## Pseudomonas putida dnaE (DNA-directed DNA polymerase) [Q88MG5]

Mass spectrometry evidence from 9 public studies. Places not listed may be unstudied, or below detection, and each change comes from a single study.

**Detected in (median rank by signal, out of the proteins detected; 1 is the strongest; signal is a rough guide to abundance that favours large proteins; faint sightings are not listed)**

- cultured cells [rank 980 of 1900 (9 studies, middle half 890 to 1000)]

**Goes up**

- p-coumarate added to D-alanine and L-malate vs D-alanine and L-malate alone — engineered Pseudomonas putida KT2440 strain grown in M9 minimal medium — 1.6x (n=3)

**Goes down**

- 24 h vs 8 h in deepwell plates — Pseudomonas putida KT2440 engineered strain 2595 — 2.6x (n=3)
- 48 h vs 8 h in deepwell plates — Pseudomonas putida KT2440 engineered strain 2595 — 2.9x (n=3)
- 48 h vs 8 h in tubes — Pseudomonas putida KT2440 engineered strain 2595 — 2.7x (n=3)